## Probable potassium transport system protein Kup (kup), Zymomonas mobilis

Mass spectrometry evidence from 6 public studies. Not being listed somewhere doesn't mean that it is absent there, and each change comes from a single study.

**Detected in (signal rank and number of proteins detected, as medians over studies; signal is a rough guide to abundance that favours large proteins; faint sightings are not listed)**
cultured cells	#660 of 1500 (6 studies, 580 to 760)

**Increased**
extracellular fraction (culture supernatant) of Zymomonas mobilis ZM4 expressing Caulobacter crescentus glycosyl hydrolase GH3; cellobiose-adapted growth vs glucose growth: 2-fold (n=3)

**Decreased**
Zymomonas mobilis ZM4 cultures grown anaerobically; 0.15 M isobutanol vs untreated minimal medium: 2.2-fold (n=4)